# Psat1, Phosphoserine aminotransferase, Rattus norvegicus [A0A0G2K931]

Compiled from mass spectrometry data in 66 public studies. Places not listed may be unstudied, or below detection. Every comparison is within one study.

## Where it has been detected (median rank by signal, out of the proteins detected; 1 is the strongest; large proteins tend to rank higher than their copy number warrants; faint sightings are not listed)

- Sertoli cells  rank 120 of 4400 (1 study)
- heart primordium  rank 170 of 7200 (1 study)
- astrocytes  rank 140 of 3700 (1 study)
- kidney  rank 340 of 6200 (4 studies, 190 to 880)
- frontal cortex  rank 360 of 5800 (2 studies, 330 to 380)
- medial amygdala  rank 320 of 4500 (1 study)
- ependymal cells  rank 160 of 1100 (1 study)
- cerebellar white matter  rank 380 of 4900 (1 study)
- RCS cells  rank 310 of 3400 (1 study)
- trigeminal ganglion  rank 400 of 4800 (1 study)
- oligodendrocyte precursor cells  rank 350 of 3400 (1 study)
- hippocampus  rank 400 of 4400 (9 studies, middle half 340 to 440)
- testis  rank 400 of 4400 (2 studies, 260 to 540)
- submandibular gland  rank 420 of 4700 (1 study)
- neocortex  rank 370 of 3300 (1 study)
- spermatocytes  rank 470 of 4300 (1 study)
- INS-1 cells  rank 510 of 5000 (1 study)
- visual cortex  rank 320 of 1900 (1 study)
- brain  rank 470 of 3600 (4 studies, 170 to 760)
- cortical neurons  rank 450 of 3300 (2 studies, 370 to 540)
- spinal dorsal horn  rank 330 of 1700 (1 study)
- primitive heart tube  rank 690 of 7100 (1 study)
- neurointermediate lobe of pituitary  rank 700 of 7400 (2 studies, 610 to 790)
- INS-1E cells  rank 660 of 6300 (2 studies, 510 to 820)
- spinal cord  rank 700 of 6700 (2 studies, 520 to 870)
- PC12 cells  rank 530 of 3700 (2 studies, 200 to 860)
- NR8383 cells  rank 700 of 6000 (1 study)
- medial prefrontal cortex  rank 700 of 4500 (1 study)
- spermatids  rank 720 of 4200 (1 study)
- kidney tubules  rank 930 of 5900 (1 study)
- nucleus accumbens  rank 930 of 5900 (2 studies, 600 to 1300)
- cerebellum molecular layer  rank 950 of 5100 (1 study)
- cerebral cortex  rank 900 of 3900 (1 study)
- C6 cells  rank 410 of 770 (1 study)
- bone marrow mesenchymal stromal cells  rank 1300 of 7300 (1 study)
- cardiac fibroblasts  rank 800 of 2800 (1 study)
- R28 cells  rank 1100 of 4200 (1 study)
- cardiomyocytes  rank 1100 of 4200 (2 studies, 920 to 1300)
- urine  rank 770 of 1900 (1 study)
- cardiomyocyte-neuron co-culture  rank 880 of 2500 (1 study)
- prostate  rank 1100 of 3900 (1 study)
- cultured neuronal cells  rank 1700 of 6300 (1 study)
- liver  rank 1300 of 3400 (4 studies, 920 to 2600)
- ovary  rank 1400 of 2400 (1 study)
- glomerulus  rank 2300 of 6200 (1 study)
- primary hepatocytes  rank 1500 of 2200 (1 study)
- lung  rank 3500 of 7600 (2 studies, 2700 to 4300)
- atrial cardiomyocytes  rank 2700 of 4400 (1 study)

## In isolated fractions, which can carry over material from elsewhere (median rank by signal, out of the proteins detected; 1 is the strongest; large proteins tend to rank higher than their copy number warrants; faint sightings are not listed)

- outer renal cortex, depleted of abundant proteins  rank 140 of 1500 (1 study)
- juxtamedullary renal cortex, depleted of abundant proteins  rank 150 of 1500 (1 study)
- neonatal ventricular myocytes, culture medium  rank 99 of 620 (1 study)
- INS-1E cells, cytoplasm  rank 390 of 6800 (1 study)
- frontal cortex, synaptosomes  rank 490 of 6700 (1 study)
- striatum, membranes  rank 350 of 2400 (1 study)
- hippocampus, synaptoneurosomes  rank 450 of 3800 (1 study)
- L6 myoblasts, membranes  rank 1500 of 6200 (1 study)

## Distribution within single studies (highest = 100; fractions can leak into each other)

- kidney 100, testis 45, lung 5, skeletal muscle 5
- brain 100, kidney 72, testis 46, liver 9
- fractions of INS-1E cells: cytoplasm 100, whole 33, nucleus 2, membranes 1

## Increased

- hippocampus of 8.5-month-old male rats; NHE6 knockout vs wild type: 1.3-fold (n=7)
- neonatal rat ventricular myocytes in culture; Tbx18 transduction vs GFP transduction: 1.5-fold (n=5)

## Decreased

- primary cells from DMBA-induced mammary tumours of female Wistar rats, expanded in culture; 3D spheroid culture vs 2D monolayer culture: 3.3-fold (n=5)

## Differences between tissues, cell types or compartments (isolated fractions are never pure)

- Rattus norvegicus; brain vs liver: 7.2-fold higher (n=3)
- femoral bone tissue of rats; defect callus with scaffold vs contralateral bone, diabetic rats, 21 days: 2.1-fold lower (n=4)
- Rattus norvegicus INS-1E cells; cytoplasm vs total lysate: 2.2-fold higher (n=3)
- Rattus norvegicus INS-1E cells; membrane fraction vs total lysate: 31-fold lower (n=3)
- Rattus norvegicus INS-1E cells; nucleus vs total lysate: 15-fold lower (n=3)
- Rattus norvegicus; kidney vs liver: 6.9-fold higher (n=3)
- Rattus norvegicus; tubules vs glomeruli, after ex vivo perifusion: 7.4-fold higher (n=3)
- Rattus norvegicus; lung vs kidney: 20-fold lower (n=4)
- Rattus norvegicus; leg muscle vs kidney: 20-fold lower (n=4)
- Rattus norvegicus; testis vs kidney: 2.1-fold lower (n=4)
- Rattus norvegicus; testis vs liver: 4.8-fold higher (n=3)